At4g29440 Regulator of Vps4 activity in the MVB pathway protein, Arabidopsis thaliana

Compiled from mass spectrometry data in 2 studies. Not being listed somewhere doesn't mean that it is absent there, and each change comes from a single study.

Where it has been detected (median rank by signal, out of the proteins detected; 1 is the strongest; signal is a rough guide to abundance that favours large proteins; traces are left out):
* whole plant: rank 5400 of 10000 (1 study)

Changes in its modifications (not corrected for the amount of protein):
* S568 phosphorylation (AT4G29440): phosphate vs phosphate-starved — Arabidopsis thaliana suspension cell cultures — 3.3-fold higher (n=4)
* S610 phosphorylation (AT4G29440): phosphate vs phosphate-starved — Arabidopsis thaliana suspension cell cultures — 6.6-fold higher (n=4)
* S626 phosphorylation (AT4G29440): phosphate vs phosphate-starved — Arabidopsis thaliana suspension cell cultures — 6.9-fold higher (n=4)
* S641 phosphorylation (AT4G29440): phosphite vs phosphate-starved — Arabidopsis thaliana suspension cell cultures — 2.1-fold lower (n=3)
* T606 phosphorylation (AT4G29440): phosphate vs phosphate-starved — Arabidopsis thaliana suspension cell cultures — 3.8-fold higher (n=4)
* T645 phosphorylation (AT4G29440): phosphate vs phosphate-starved — Arabidopsis thaliana suspension cell cultures — 4.4-fold higher (n=4)
* T645 phosphorylation (AT4G29440): phosphite vs phosphate-starved — Arabidopsis thaliana suspension cell cultures — 4.5-fold higher (n=3)